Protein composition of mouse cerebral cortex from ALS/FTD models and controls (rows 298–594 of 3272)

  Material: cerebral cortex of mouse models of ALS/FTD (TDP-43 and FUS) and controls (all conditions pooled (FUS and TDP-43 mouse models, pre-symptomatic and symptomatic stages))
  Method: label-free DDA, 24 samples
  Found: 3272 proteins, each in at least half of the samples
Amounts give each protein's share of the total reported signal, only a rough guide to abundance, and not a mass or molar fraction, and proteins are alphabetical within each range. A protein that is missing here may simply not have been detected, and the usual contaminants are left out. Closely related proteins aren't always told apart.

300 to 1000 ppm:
  Aak1
  Aars1
  Acadl
  Acsbg1
  Actr1b
  Actr2
  Actr3
  Add2
  Ahcy
  Ak1
  Akr1a1
  Akr1b1
  Aldh1l1
  Aldh2
  Aldh6a1
  Anxa2
  Apoa1
  Arpc1a
  Arpc2
  Arpc4
  Asrgl1
  Atp2b4
  Atp5f1d
  Atp5f1e
  Atp5mf
  Atp5mg
  Atp5mk
  Atp6v0c
  Atp6v1d
  Atp6v1f
  Atp6v1g2
  Bcas1
  Cadm2
  Cadm3
  Camk2g
  Camkv
  Canx
  Capzb
  Cbr1
  Cct2
  Cct4
  Cct5
  Cct6a
  Cct7
  Coro1a
  Cpb2
  Cplx1
  Crnkl1
  Ctbp1
  Ctnna2
  Ctsd
  Cyfip2
  Cyrib
  Dbn1
  Dclk1
  Dctn1
  Dctn2
  Ddt
  Ddx5
  Dlg2
  Dlg4
  Dmxl2
  Dnajc5
  Dnm2
  Dnm3
  Dpysl4
  Dstn
  Eef1g
  Efhd2
  Ehd3
  Eif4a1
  Eif5a
  Epb41l1
  Etfa
  Etfb
  Fabp3
  Fbxo2
  Fth1
  Fus
  Gap43
  Gatd3
  Gda
  Gja1
  Glo1
  Gnai1
  Gnaq
  Gng12
  Gng3
  Gpm6b
  Gsn
  Gstm5
  Hadha
  Hadhb
  Hint1
  Hmgb1
  Hnrnpd
  Hnrnph1
  Hnrnpl
  Hnrnpu
  Idh1
  Impa1
  Kpnb1
  Lancl2
  Lasp1
  Lmna
  Lsamp
  Map2k1
  Map4
  Mapre2
  Mapre3
  Matr3
  Mgst3
  Mobp
  Mtch2
  Napa
  Napg
  Nars1
  Nckap1
  Ndufa10
  Ndufa12
  Ndufa13
  Ndufa2
  Ndufa8
  Ndufa9
  Ndufab1
  Ndufb10
  Ndufb4
  Ndufb8
  Ndufs3
  Ndufv2
  Negr1
  Ntm
  Obscn
  Ogdhl
  Otub1
  Oxr1
  Pabpc1
  Pafah1b1
  Pak1
  Palm
  Pc
  Pcbp1
  Pcmt1
  Pcsk1n
  Pdxk
  Pfn1
  Pfn2
  Pgm2l1
  Phb1
  Phb2
  Phf24
  Phgdh
  Phyhipl
  Pitpna
  Plcb1
  Pls3
  Ppp1cb
  Ppp1r7
  Prdx3
  Prdx4
  Prkar2b
  Prkcb
  Prkcg
  Psap
  Psat1
  Ptges3
  Ptprz1
  Pura
  Rab11b/Rab11a
  Rab14
  Rab3c
  Rab5a
  Rab7a
  Rack1
  Ran
  Rap1b
  Rhoa
  Rhog
  Rph3a
  Rpl4
  Rplp0
  Rplp2
  Rps3
  Rps3a
  Rpsa
  Scamp1
  Scrn1
  Septin3
  Septin6
  Septin8
  Sfxn5
  Sirpa
  Skp1
  Slc17a7
  Slc25a18
  Slc25a22
  Slc32a1
  Slc6a1
  Sncg
  St13
  Stmn1
  Sv2b
  Syngr1
  Syngr3
  Syt2
  Taldo1
  Tcp1
  Tomm70
  Tppp3
  Tst
  Txn
  Ube2v1
  Uqcr10
  Uqcrq
  Usp5
  Vamp1
  Vapa
  Vps35

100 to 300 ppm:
  Acaa2
  Acat2
  Adh5
  Ap1b1
  Atp8a1
  Auh
  Baiap2
  Bpnt1
  Cacna2d1
  Cadm4
  Camk2d
  Cap2
  Cdc42
  Cdk5
  Cend1
  Cndp2
  Cntnap1
  Cotl1
  Cpne6
  Ctnnb1
  Ctsb
  Dars1
  Dnajc6
  Dpp6
  Echs1
  Eif4h
  Glod4
  Gnaz
  Gnb5
  Homer1
  Hprt1
  Igsf8
  Kiaa1671
  Kif5b
  Lgi1
  Map1lc3a
  Marcks
  Msn
  Mtpn
  Myl6
  Ncald
  Ndrg1
  Ndufa6
  Ndufb9
  Ndufs4
  Ndufs5
  Ndufs6
  Nipsnap1
  Pdhx
  Ppp3r1
  Prkaca
  Prph
  Psma1
  Psma5
  Psma6
  Psma7
  Rab3d
  Rala
  Rhob
  Rpl10a
  Rpl12
  Rpl7a
  Rps12
  Rps9
  Rufy3
  Sars1
  Septin2
  Sfpq
  Slc12a2
  Slc17a6
  Synpo
  Tln2
  Tmod2
  Tpp2
  Ubqln2
  Vapb
  Vat1
  Vat1l
  Wdr7